Title: Homo sapiens TNRC6A, Trinucleotide repeat-containing gene 6A protein [Q8NDV7]

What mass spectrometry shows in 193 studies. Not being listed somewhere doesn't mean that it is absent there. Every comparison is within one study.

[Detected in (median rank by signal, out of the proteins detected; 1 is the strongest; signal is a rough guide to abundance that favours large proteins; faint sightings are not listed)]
- thyroid | #93 of 2200 (1 study)
- D283 Med cells | #1100 of 9600 (1 study)
- RC-K8 cells | #1400 of 7800 (1 study)
- trophectoderm-like cells | #1700 of 8600 (1 study)
- renal proximal tubular epithelial cells (Homo sapiens with BK polyomavirus) | #2000 of 7500 (1 study)
- MAST109 cells | #2200 of 8700 (1 study)
- renal proximal tubular epithelial cells | #2100 of 7500 (1 study)
- Mast97 cells | #2200 of 8700 (1 study)
- urothelial cells (Homo sapiens with BK polyomavirus) | #2200 of 7500 (1 study)
- urothelial cells | #2200 of 7500 (1 study)
- OCI-Ly1 cells | #2800 of 7900 (1 study)
- LM2 cells | #2700 of 7400 (1 study)
- OV81.2 cells | #2700 of 7200 (1 study)
- OPM-2 cells | #3000 of 8100 (1 study)
- fibroblasts (Homo sapiens with Murine respirovirus) | #2900 of 7300 (1 study)
- OVCAR-3 cells | #2900 of 7300 (1 study)
- HFFF-TERT fibroblasts (Homo sapiens with Human betaherpesvirus 5) | #2800 of 7000 (2 studies, 2700 to 3000)
- NCI-H929 cells | #3100 of 8500 (1 study)
- 1321N1 cells | #3500 of 11000 (1 study)
- LP-1 cells | #3100 of 8100 (1 study)
- TIG-3 cells | #2900 of 6700 (1 study)
- JJN-3 cells | #3300 of 8400 (1 study)
- fibroblasts (Homo sapiens with human cytomegalovirus) | #3000 of 6600 (1 study)
- foreskin fibroblasts | #3100 of 7200 (1 study)
- PEO1 cells | #3000 of 6300 (1 study)
- KCNR cells | #3600 of 8700 (1 study)
- Hs 578T cells | #2900 of 5500 (1 study)
- HCT116 cells | #3600 of 8300 (7 studies, 2300 to 5800)
- Flp-In T-REx 293 cells | #3600 of 8300 (1 study)
- cancer cell lines | #3400 of 7300 (1 study)
- T-REx-293 cells | #3900 of 8900 (1 study)
- K029A cells | #3300 of 6300 (1 study)
- SUM159PT cells | #3500 of 6800 (2 studies, 3300 to 3800)
- PC-3 cells | #3900 of 8300 (2 studies, 2800 to 5000)
- MD55A3 cells | #3800 of 7700 (1 study)
- embryoid bodies | #3700 of 7200 (1 study)
- A-498 cells | #3800 of 7400 (1 study)
- luminal progenitor cells | #3400 of 5800 (1 study)
- MM.1S cells | #3700 of 6900 (2 studies)
- OV231 cells | #3800 of 7200 (1 study)
- fibroblasts (Homo sapiens with Human betaherpesvirus 5) | #3700 of 6900 (1 study)
- SH-SY5Y cells | #4200 of 8600 (4 studies, 3000 to 4500)
- 1BR3-hTERT cells | #3900 of 7400 (1 study)
- MCF7 cells | #3800 of 6800 (4 studies, 1200 to 5900)
- bone marrow mesenchymal stem cells | #3900 of 7100 (1 study)
- KBM-7 cells | #4100 of 7500 (1 study)
- HT-1080 cells | #4400 of 8500 (2 studies, 4000 to 4800)
- A549-ACE2 cells (Homo sapiens with Severe acute respiratory syndrome coronavirus 2) | #3900 of 6300 (1 study)
- HFFF-TERT fibroblasts (Homo sapiens with human cytomegalovirus) | #4200 of 7300 (1 study)
- PANC-1 cells | #4200 of 7200 (2 studies, 3100 to 5300)
- HEK293T cells | #4300 of 7400 (6 studies, 1800 to 5800)
- fibroblasts | #4300 of 7300 (3 studies, 2900 to 5300)
- LNCaP cells | #4700 of 8800 (1 study)
- cholangiocytes | #4400 of 7500 (1 study)
- induced pluripotent stem cells | #4400 of 7600 (2 studies, 3800 to 5000)
- A549-ACE2 cells | #4000 of 6300 (1 study)
- BT-549 cells | #4400 of 7500 (1 study)
- kidney tubular epithelial cells | #4900 of 9200 (1 study)
- HEK293 cells | #4400 of 7500 (13 studies, middle half 3200 to 5000)
- HaCaT cells (Homo sapiens with Human alphaherpesvirus 1) | #3900 of 5800 (1 study)
- A549 cells | #4400 of 7400 (7 studies, 2200 to 6400)
- HaCaT cells | #3900 of 5800 (1 study)
- osteoblasts | #4300 of 7100 (1 study)
- K562 cells | #4700 of 8200 (2 studies, 4000 to 5400)
- SW1990 cells | #4400 of 7000 (1 study)
- melanoma cells | #4600 of 7400 (1 study)
- U-87 MG cells | #4700 of 7900 (2 studies, 4200 to 5300)
- pericytes (Homo sapiens with Severe acute respiratory syndrome coronavirus 2) | #4300 of 6500 (1 study)
- HFFF2 cells (Homo sapiens with Human betaherpesvirus 5) | #4400 of 6800 (1 study)
- prostate cancer cells | #4900 of 8400 (2 studies, 4300 to 5600)
- lymphoma cell lines | #5200 of 9100 (1 study)
- HepG2 cells | #4900 of 7900 (2 studies, 4600 to 5100)
- HMC3 cells | #4900 of 8100 (2 studies, 4500 to 5300)
- HAP1 cells | #4700 of 7400 (4 studies, 2500 to 5500)
- giant cell tumor of bone cells | #4600 of 7000 (1 study)
- SW620 cells | #4700 of 7200 (2 studies, 4100 to 5300)
- liver sinusoidal endothelial cells | #4600 of 6800 (1 study)
- pericytes (Homo sapiens with Human immunodeficiency virus 1 with Severe acute respiratory syndrome coronavirus 2) | #4500 of 6500 (1 study)
- NALM-6 cells | #5000 of 8100 (1 study)
- BJ-5ta cells | #4500 of 6400 (1 study)
- MFM223 and MDA-MB-231 cells | #4600 of 6900 (1 study)
- SK-MEL-28 cells | #5800 of 11000 (1 study)
- SW480 cells | #5000 of 7900 (1 study)
- MDA-MB-231 cells | #4500 of 6400 (9 studies, middle half 3400 to 5000)
- LS180 cells | #5900 of 11000 (1 study)
- BT-20 cells | #5100 of 8100 (1 study)
- osteosarcoma cells | #4800 of 7100 (1 study)
- DLD-1 cells | #5500 of 9300 (2 studies, 4300 to 6600)
- cultured breast cell line | #4800 of 6900 (1 study)
- Flp-In 293 cells | #5100 of 7700 (1 study)
- A549 cells (Homo sapiens with Influenza A virus) | #5500 of 8800 (2 studies, 4700 to 6300)
- Huh7 cells | #6000 of 10000 (2 studies, 5600 to 6300)
- U937 cells | #5000 of 7300 (1 study)
- hTERT RPE-1 cells | #5200 of 7800 (2 studies, 4500 to 5900)
- LS1034 cells | #5400 of 7900 (1 study)
- U2OS cells | #5600 of 8300 (2 studies, 5200 to 5900)
- cultured cancer cells | #5600 of 8300 (1 study)
- Merkel cell carcinoma xenograft tumor (Homo sapiens with Mus musculus) | #6400 of 11000 (1 study)
- MEL202 R625G-DEG cells | #5500 of 7900 (1 study)
- SEM cells | #5700 of 8100 (1 study)
- HEK293 Flp-In cells | #5900 of 8400 (1 study)
- SNU-C5 cells (Homo sapiens with Escherichia coli) | #6200 of 9100 (1 study)
- PSN1 cells | #6200 of 8900 (1 study)
- MDA-MB-468 cells | #6900 of 11000 (1 study)
- iPSC-derived cardiomyocytes | #7100 of 11000 (1 study)

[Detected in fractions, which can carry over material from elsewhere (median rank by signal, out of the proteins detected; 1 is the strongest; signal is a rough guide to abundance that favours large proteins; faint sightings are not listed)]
- T47D cells, mitochondria | #520 of 2100 (1 study)
- fibroblasts, organelles | #1400 of 6700 (1 study)
- fibroblasts, organelles (Homo sapiens with Murine respirovirus) | #1500 of 6700 (1 study)

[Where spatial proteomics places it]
- high-density nucleosol, including ribosome | HCC827 cells, MCF7 cells, NCI-H322 cells
- nucleus (UniProt gives cytoplasm and p-body) | NCI-H1975 cells, NCI-H2009 cells, NCI-H727 cells

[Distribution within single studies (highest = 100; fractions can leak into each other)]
- bone cancer cell lines 100, soft tissue cancer cell lines 100, autonomic ganglia cancer cell lines 87, haematopoietic and lymphoid cancer cell lines 84, down to thyroid cancer cells 54
- SUM185PE cells 100, BT-549 cells 86, MDA-MB-231 cells 70, MDA-MB-453 cells 67, down to HCC2157 cells 46

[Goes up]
- EBV infection (2 days) vs uninfected [primary B cells isolated from human peripheral blood and cultured]: 1.5× (n=3)
- EBV infection (4 days) vs uninfected [primary B cells isolated from human peripheral blood and cultured]: 2.1× (n=3)
- EBV infection (7 days) vs uninfected [primary B cells isolated from human peripheral blood and cultured]: 2× (n=3)
- EBV infection (14 days) vs uninfected [primary B cells isolated from human peripheral blood and cultured]: 1.6× (n=3)
- EBV infection (28 days) vs uninfected [primary B cells isolated from human peripheral blood and cultured]: 1.6× (n=3)
- HBO1 overexpression vs empty vector [human HEK293T cells]: quantified only in HBO1 overexpression (n=3)
- passage 0 vs day 17 of differentiation [human induced pluripotent stem cells differentiated into keratinocytes in culture]: 1.6× (n=5)
- STARD7 shRNA knockdown vs control shRNA [human MCF7 breast cancer cells]: 1.7× (n=3)
- 48 h after enzymatic dissociation vs undissociated monolayer [human induced pluripotent stem cell-derived retinal pigment epithelium monolayers]: 1.4× (n=3)
- VZV infection (22 h) vs uninfected [human SK-N-BE2 neuroblastoma cells]: 1.8× (n=4)

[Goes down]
- gefitinib (48 h) vs untreated, both with control siRNA [human A431 epidermoid carcinoma cells]: 1.4× (n=3)
- gefitinib (48 h) vs untreated, both with BCL6 siRNA [human A431 epidermoid carcinoma cells]: 1.4× (n=3)
- CD44 siRNA knockdown vs control [human BT-20 breast cancer cells]: 1.3× (n=3)
- cortical organoids (IDMA medium) vs undifferentiated iPSCs [10-week cortical organoids differentiated from human induced pluripotent stem cells vs human induced pluripotent stem cells (UCLiOO017-A-1 line)]: quantified only in iPSC (n=3)
- LIN28B siRNA vs non-targeting control siRNA [human Daoy medulloblastoma cells]: 1.6× (n=3)
- embryoid body differentiation vs undifferentiated stem cells [embryoid bodies differentiated from human HS980 embryonic stem cells vs human HS980 embryonic stem cells]: 1.4× (n=3)
- 5 µM FRB44 vs untreated [patient-derived GNS166 glioma stem cells cultured as adherent neural stem cell cultures]: 2× (n=4)
- gefitinib-resistant HCC827/GR vs parental HCC827 [human HCC827 lung adenocarcinoma cells]: 1.7× (n=3)
- COX6B1 knockout vs wild type [human HEK293 cells]: 1.8× (n=3)
- doxycycline-induced AFG3L2 E408Q vs uninduced (DMSO) [human HEK cells with inducible His-tagged AFG3L2]: 1.6× (n=5)
- doxycycline-induced SPG7 E409Q vs uninduced (DMSO) [human HEK cells with inducible His-tagged SPG7]: 1.9× (n=5)
- NDUFAF4 knockout vs wild type [human HEK293T cells]: 1.6× (n=3)
- NDUFB10 knockout vs wild type [human HEK293T cells]: quantified only in wild type (n=3)
- venetoclax-azacitidine resistant subline vs parental [human HL-60 acute myeloid leukemia cells]: 2× (n=4)
- PHD2 and GSTP1 double knockout vs control [human HT29 colorectal cancer cells]: 2.3× (n=3)
- ATG12 knockout vs wild type [day-12 induced neurons derived from human H9 embryonic stem cells]: 1.5× (n=3)
- day 14 of neuronal induction vs undifferentiated iPSCs [human iPSC-derived cells carrying doxycycline-inducible NGN2, cultured feeder-free]: 2.8× (n=3)
- day 21 of neuronal differentiation vs undifferentiated iPSCs [human KOLF2.1J iPSCs differentiated into neurons in culture]: 2.1× (n=5)
- MALAT1 knockdown vs negative control [human LM3 hepatocellular carcinoma cells]: 2× (n=3)
- compound T (48 h) vs DMSO [human LNCaP cells]: 1.8× (n=3)
- palbociclib (7 days) vs DMSO, in serum-containing medium [human MDA-MB-231 breast cancer cells]: 1.4× (n=2)
- radioresistant vs parental (radiosensitive) [human MDA-MB-231 triple-negative breast cancer cells]: 2.3× (n=3)
- IFN-γ (48 h) vs no IFN-γ, both with negative control siRNA [human NCI-H1944 lung adenocarcinoma cells]: 1.5× (n=3)
- IFN-γ (48 h) vs no IFN-γ, both with PTP4A1 siRNA [human NCI-H1944 lung adenocarcinoma cells]: 1.6× (n=3)
- doxycycline-induced CDS2 knockout vs DMSO vehicle [human OMM2.5 uveal melanoma cells expressing Cas9 with a doxycycline-inducible CDS2 sgRNA]: 1.7× (n=3)
- RMC-7977 (168 h) vs DMSO [human PANC-1 pancreatic cancer cells]: 1.8× (n=3)
- 5 uM brequinar (24 h) vs DMSO [human PaTu-8902 pancreatic cancer cells]: 1.4× (n=3)
- 500 nM brequinar (7 days) vs DMSO [human PaTu-8902 pancreatic cancer cells]: 1.9× (n=3)
- 5 uM brequinar (7 days) vs DMSO [human PaTu-8902 pancreatic cancer cells]: 3× (n=3)
- compound T (48 h) vs DMSO [human PC3 cells]: 1.7× (n=3)
- day 3 vs day 0 of neuronal induction, 2D culture [human ReNcell neural stem cells differentiated into neurons]: 2× (n=2)
- day 8 vs day 0 of neuronal induction, 2D culture [human ReNcell neural stem cells differentiated into neurons]: 2.6× (n=2)
- day 18 vs day 0 of neuronal induction, 2D culture [human ReNcell neural stem cells differentiated into neurons]: 3× (n=2)
- day 8 vs day 0 of neuronal induction, 3D culture [human ReNcell neural stem cells differentiated into neurons]: 2.4× (n=2)
- day 18 vs day 0 of neuronal induction, 3D culture [human ReNcell neural stem cells differentiated into neurons]: 3× (n=2)
- differentiation for 10 days vs undifferentiated, wild type [human SH-SY5Y neuroblastoma cells]: 1.6× (n=3)
- hypoxia vs normoxia, both at pH 7.4 [human SW1222 colorectal cancer cells]: 1.9× (n=3)
- hypoxia vs normoxia, both at pH 6.4 [human SW1222 colorectal cancer cells]: 2.2× (n=3)
- aging vs control [human WI-38 fibroblast cells]: 1.9×

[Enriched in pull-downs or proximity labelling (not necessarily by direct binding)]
- KRAS G12V PhastID pull-down vs no-bait control [PhastID proximity-labeling streptavidin pull-downs from human A549 cells]: 9.1× (n=3)
- C-terminally tagged ULK1 proximity labeling vs HA-miniTURBO-GFP [miniTURBO proximity-labeling pull-downs from human cells stably expressing HA-miniTURBO constructs]: 3.3× (n=3)
- biotin labeling vs no biotin, both after bafilomycin A1 pretreatment [streptavidin pull-downs from human cells expressing miniTurbo-OPTN-GFP]: 5.6× (n=4)
- wild-type (0 h) CK1α pull-down vs CK1α knockout [anti-CK1α immunoprecipitates from human cultured cells]: 3.3× (n=4)
- wild-type (2 h) CK1α pull-down vs CK1α knockout [anti-CK1α immunoprecipitates from human cultured cells]: 3.2× (n=4)
- FLAG-TurboID-UPF1 vs FLAG-TurboID alone, in SMG7 knockout cells [streptavidin pull-downs of biotinylated proteins from human Flp-In T-REx 293 cells expressing FLAG-TurboID constructs]: 2.9× (n=3)
- FLAG-TurboID-UPF1 vs FLAG-TurboID alone, in SMG7 knockout cells with SMG5 knockdown [streptavidin pull-downs of biotinylated proteins from human Flp-In T-REx 293 cells expressing FLAG-TurboID constructs]: 3.3× (n=3)
- BirA-ADAR1 p150 vs BirA-GFP, untreated [BioID proximity-labeling pull-downs from human Flp-In T-REx 293 cells]: quantified only in p150 untreated (n=3)
- BirA-ADAR1 p150 vs BirA-GFP, both interferon alpha 2a treated [BioID proximity-labeling pull-downs from human Flp-In T-REx 293 cells]: quantified only in p150 IFN (n=3)
- BirA-ADAR1 p150 vs BirA-GFP, both poly(I:C) treated [BioID proximity-labeling pull-downs from human Flp-In T-REx 293 cells]: 5.9× (n=3)
- BirA-ADAR1 p150 EAA mutant vs BirA-GFP, both interferon alpha 2a treated [BioID proximity-labeling pull-downs from human Flp-In T-REx 293 cells]: quantified only in p150 EAA IFN (n=3)
- BirA-ADAR1 p150 EAA mutant vs BirA-GFP, both poly(I:C) treated [BioID proximity-labeling pull-downs from human Flp-In T-REx 293 cells]: 4.3× (n=3)
- RNA1.2 sense probe vs antisense probe [lncRNA RAP-MS pull-downs from human foreskin fibroblasts lytically infected with HCMV Toledo]: quantified only in RNA1.2 sense (n=2)
- RNA4.9 sense probe vs antisense probe [lncRNA RAP-MS pull-downs from human foreskin fibroblasts lytically infected with HCMV Toledo]: quantified only in RNA4.9 sense (n=2)
- RNA2.7 sense probe vs antisense probe [lncRNA RAP-MS pull-downs from human foreskin fibroblasts lytically infected with HCMV Toledo]: quantified only in RNA2.7 sense (n=2)
- GFP-FIP200 pull-down vs GFP alone, complete medium [GFP-Trap pull-downs from doxycycline-induced human Flp-In T-REx 293 cells]: 130× (n=3)
- GFP-FIP200 pull-down vs GFP alone, EBSS starvation for 2 h [GFP-Trap pull-downs from doxycycline-induced human Flp-In T-REx 293 cells]: 140× (n=3)
- anti-ADAR1 IP vs IgG IP [anti-ADAR1 pull-downs from human Flp-In T-REx 293 cells vs anti-IgG pull-downs from human Flp-In T-REx 293 cells]: quantified only in ADAR1 IP (n=6)
- wild-type TTP-APEX2 pull-down vs GFP-APEX2 pull-down [streptavidin pull-downs of APEX2-labelled proteins from human HEK293 cells expressing APEX2-fused constructs]: 4.4× (n=3)
- GlcNAz labeling vs no GlcNAz [GlcNAz click-chemistry pull-downs from human HEK293T cells]: 4.7× (n=3)
- N-terminal BirA-PAX3-FOXO1 proximity labelling vs BirA alone [streptavidin pull-downs of biotinylated proteins from human HEK293T cells]: 2.6× (n=4)
- C-terminal BirA-PAX3-FOXO1 proximity labelling vs BirA alone [streptavidin pull-downs of biotinylated proteins from human HEK293T cells]: 3.6× (n=4)
- organic solvent extraction followed by Ti4+-IMAC capture vs total cell lysate [human 293T cells]: quantified only in Ti4+-IMAC capture (n=3)
- GFP-TRIB3 C-terminal deletion pull-down vs GFP alone [anti-GFP pull-downs from human HEK293T cells transiently expressing GFP-fusion proteins]: 8.1× (n=3)
- BioID-Myc-EYA4 pull-down vs BioID-Myc alone [streptavidin pull-downs of biotinylated proteins from human HEK293T cells expressing BioID-Myc constructs]: 12× (n=4)
- TRMT112-BirA* pull-down vs BirA* alone [BioID streptavidin pull-downs from human HEK293T cells]: 7.7× (n=5)
- TRMT112-BirA* pull-down vs eGFP-BirA* [BioID streptavidin pull-downs from human HEK293T cells]: 4.5× (n=5)
- HA-NS1 (F103/M106, G184) pull-down vs untransfected control [anti-HA pull-downs from human HEK293T cells]: 9.6× (n=4)
- full-length HA-NS1 (PR8, S103/I106, G184) pull-down vs untransfected control [anti-HA pull-downs from human HEK293T cells]: 3.4× (n=4)
- full-length HA-NS1 (F103/M106, G184) pull-down vs untransfected control [anti-HA pull-downs from human HEK293T cells]: 2.9× (n=4)
- ZNF746 miniTurbo pull-down (DMSO) vs NLS-miniTurbo control [streptavidin pull-downs of biotinylated proteins from human HEK293T cells expressing miniTurbo fusions]: quantified only in ZNF746 DMSO (n=3)
- wild-type TTP-APEX2 pull-down vs GFP-APEX2 control [streptavidin pull-downs of APEX2-labelled proteins from doxycycline-induced human HEK293T cells expressing APEX2 fusion constructs]: 4.9× (n=3)
- TurboID::SQSTM1 pull-down vs TurboID alone [streptavidin pull-downs of biotinylated proteins from human HEK-293T cells transduced with lentiviral constructs]: 3.8× (n=4)
- probe BG135 pull-down vs control beads [streptavidin bead pull-downs from lysate of human INA-6 myeloma cells]: 4.8× (n=3)
- probe BG137 pull-down vs control beads [streptavidin bead pull-downs from lysate of human INA-6 myeloma cells]: 4.4× (n=3)
- probe BG138 pull-down vs control beads [streptavidin bead pull-downs from lysate of human INA-6 myeloma cells]: 5.4× (n=3)
- Kv1.3-TurboID fusion pull-down vs non-TurboID control pull-down [streptavidin pull-downs of biotinylated proteins from human Jurkat T cells]: quantified only in Kv1.3-TurboID (n=3)
- BirA-YAP pull-down vs BirA empty [streptavidin BioID pull-downs from human LX-2 hepatic stellate cells]: quantified only in BirA-YAP (n=3)
- BirA-TAZ pull-down vs BirA empty [streptavidin BioID pull-downs from human LX-2 hepatic stellate cells]: quantified only in BirA-TAZ (n=3)
- BioID2-NRBP1 pull-down vs BioID2 alone [streptavidin pull-downs of biotinylated proteins from human MDA-MB-231 cells expressing myc-BioID2, grown with biotin]: 4.5× (n=3)
- IFNAR2-TurboID vs Lyn11-GFP-TurboID, no IFN-α2 [streptavidin pull-downs of biotinylated proteins from human MRC-5/hTERT lung fibroblasts expressing TurboID fusions]: 14× (n=3)
- IFNAR2-TurboID vs Lyn11-GFP-TurboID, both with IFN-α2 for 20 min [streptavidin pull-downs of biotinylated proteins from human MRC-5/hTERT lung fibroblasts expressing TurboID fusions]: quantified only in IFNAR2 20 min (n=3)
- CXXC1 pull-down vs IgG control [anti-IgG, anti-CXXC1 and anti-SETD1 immunoprecipitations from human multiple myeloma cells]: quantified only in CXXC1 IP (n=4)
- TurboID-CSN5 with biotin vs without biotin [streptavidin pull-downs from human RPMI8226 cells expressing TurboID-CSN5]: 2.6× (n=3)
- G3BP1-APEX vs NES-APEX pull-down, both with DMSO and arsenate stress [streptavidin pull-downs of APEX-biotinylated proteins from tetracycline-induced human U2OS cells under sodium arsenate stress]: 3.9× (n=3)
- G3BP1-APEX vs NES-APEX pull-down, both with QUMA-1 and arsenate stress [streptavidin pull-downs of APEX-biotinylated proteins from tetracycline-induced human U2OS cells under sodium arsenate stress]: 3.1× (n=4)

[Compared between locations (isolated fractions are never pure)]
- fibroblasts vs iPSCs [Homo sapiens]: 1.5× higher (n=3)

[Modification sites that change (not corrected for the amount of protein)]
- S1209 phosphorylation (Q8NDV7): 10% serum (10 min) vs untreated [human cardiac myocytes (HCM) in culture]: 2.2× lower (n=4)
- S1209 phosphorylation (Q8NDV7): 10% serum (10 min) vs untreated [human DLD-1 cells]: 2.1× lower (n=4)
- S1212 phosphorylation (Q8NDV7): 10% serum (10 min) vs untreated [human cardiac myocytes (HCM) in culture]: 1.7× lower (n=4)
- S1212 phosphorylation (Q8NDV7): 10% serum (10 min) vs untreated [human DLD-1 cells]: 2.2× lower (n=4)
- S1212 phosphorylation (Q8NDV7): vvDD-IL2 vaccinia virus infection vs mock [human PANC-1 pancreatic carcinoma cells]: 1.5× higher (n=4)
- S1224 phosphorylation (Q8NDV7): 10% serum (10 min) vs untreated [human HaCaT cells]: 28× lower (n=4)
- S1270 phosphorylation (Q8NDV7): HBSS starvation (1 h) vs fed DMEM [human A549 cells]: 3.8× higher (n=6)
- S1270 phosphorylation (Q8NDV7): 30 min anti-IgM stimulation vs unstimulated, both with DMSO solvent [human BL-2 Burkitt lymphoma cells]: 1.7× lower (n=2)
- S1270 phosphorylation (Q8NDV7): 10% serum (10 min) vs untreated [human DLD-1 cells]: 5.6× lower (n=4)
- S1270 phosphorylation (Q8NDV7): brigatinib (2.5 µM, 1 h) vs untreated [human OVCAR-8 ovarian cancer cells]: 2.5× lower (n=3)
- S1503 phosphorylation (Q8NDV7): 10% serum (10 min) vs untreated [human cardiac myocytes (HCM) in culture]: 7.3× lower (n=4)
- S1503 phosphorylation (Q8NDV7): 10% serum (10 min) vs untreated [human HaCaT cells]: 2.8× lower (n=4)
- S1503 phosphorylation (Q8NDV7): 10% serum (10 min) vs untreated [human ML-1 cells]: 3.3× lower (n=4)
- S1509 phosphorylation (Q8NDV7): 10% serum (10 min) vs untreated [human cardiac myocytes (HCM) in culture]: 4.3× lower (n=4)
- S1750 phosphorylation (Q8NDV7): HBSS starvation (1 h) vs fed DMEM [human A549 cells]: 1.7× lower (n=6)
- S1869 phosphorylation (Q8NDV7): 10% serum (10 min) vs untreated [human BT-474 cells]: 2.4× higher (n=4)
- S1869 phosphorylation (Q8NDV7): 10% serum (10 min) vs untreated [human cardiac myocytes (HCM) in culture]: 3.4× higher (n=4)
- S1869 phosphorylation (Q8NDV7): 10% serum (10 min) vs untreated [human DLD-1 cells]: 4.2× higher (n=4)
- S1869 phosphorylation (Q8NDV7): 10% serum (10 min) vs untreated [human HaCaT cells]: 2.5× higher (n=4)
- S1869 phosphorylation (Q8NDV7): 10% serum (10 min) vs untreated [human HepG2 cells]: 29× higher (n=4)
- S1869 phosphorylation (Q8NDV7): 10% serum (10 min) vs untreated [human MIA PaCa-2 cells]: 2.3× higher (n=4)
- S1869 phosphorylation (Q8NDV7): 10% serum (10 min) vs untreated [human ML-1 cells]: 4.4× higher (n=4)
- S1884 phosphorylation (Q8NDV7): 10% serum (10 min) vs untreated [human cardiac myocytes (HCM) in culture]: 12× lower (n=4)
- S1944 phosphorylation (Q8NDV7): 10% serum (10 min) vs untreated [human DLD-1 cells]: 1.9× lower (n=4)
- S1961 phosphorylation (Q8NDV7): vvDD-IL2 vaccinia virus infection vs mock [human PANC-1 pancreatic carcinoma cells]: 1.4× higher (n=4)
- S337 phosphorylation (Q8NDV7): MRTX1257 (24 h) vs DMSO [human NCI-H358 lung cancer cells]: 1.4× lower (n=4)
- S337 phosphorylation (Q8NDV7): activation for 18 h vs unstimulated [human Jurkat T cells]: 1.9× lower (n=3)
- S643 phosphorylation (Q8NDV7): 30 min anti-IgM stimulation vs unstimulated, both with DMSO solvent [human BL-2 Burkitt lymphoma cells]: 1.4× higher (n=2)
- S739 phosphorylation (Q8NDV7): copanlisib plus subasumstat (24 h) vs vehicle control (24 h) [human pancreatic ductal adenocarcinoma cells]: 2× lower (n=3)
- S795 phosphorylation (Q8NDV7): vvDD-IL2 vaccinia virus infection vs mock [human PANC-1 pancreatic carcinoma cells]: 2.2× higher (n=4)
- S943 phosphorylation (Q8NDV7): hypoxia and glucose deprivation vs normoxia and glucose-replete [human 5637 bladder cancer cells]: 2.5× lower (n=3)
- S943 phosphorylation (Q8NDV7): 30 min anti-IgM stimulation vs unstimulated, both with DMSO solvent [human BL-2 Burkitt lymphoma cells]: 2.2× higher (n=2)
- S943 phosphorylation (Q8NDV7): 10% serum (10 min) vs untreated [human DLD-1 cells]: 1.6× higher (n=4)
- S943 phosphorylation (Q8NDV7): MRTX1257 (24 h) vs DMSO [human NCI-H358 lung cancer cells]: 1.7× lower (n=4)
- S943 phosphorylation (Q8NDV7): MRTX1257 (24 h) vs DMSO [human MIA PaCa-2 pancreatic cancer cells]: 1.7× lower (n=4)
- S943 phosphorylation (Q8NDV7): brigatinib (2.5 µM, 24 h) vs untreated [human OVCAR-8 ovarian cancer cells]: 1.6× lower (n=3)
- S943 phosphorylation (Q8NDV7): copanlisib plus subasumstat (24 h) vs vehicle control (24 h) [human pancreatic ductal adenocarcinoma cells]: 1.8× lower (n=3)
- T1340 phosphorylation (Q8NDV7): 1 day vs 0 min of differentiation [human pluripotent stem cells differentiating into cerebral organoids]: 1.8× lower (n=4)
- T1340 phosphorylation (Q8NDV7): 4 days vs 0 min of differentiation [human pluripotent stem cells differentiating into cerebral organoids]: 2.5× lower (n=4)
- T1470 phosphorylation (Q8NDV7): Prostetin (250 nM, 1 h) vs DMSO, both stimulated with bFGF [human D425 medulloblastoma cells]: 1.4× higher (n=3)
- Y525 phosphotyrosine (Q8NDV7): pirtobrutinib vs DMSO in wild-type BTK cells [human TMD8 lymphoma cells expressing BTK]: 1.9× lower (n=2)
- Y525 phosphotyrosine (Q8NDV7): pirtobrutinib vs DMSO in BTK L528W cells [human TMD8 lymphoma cells expressing BTK]: 2.7× lower (n=3)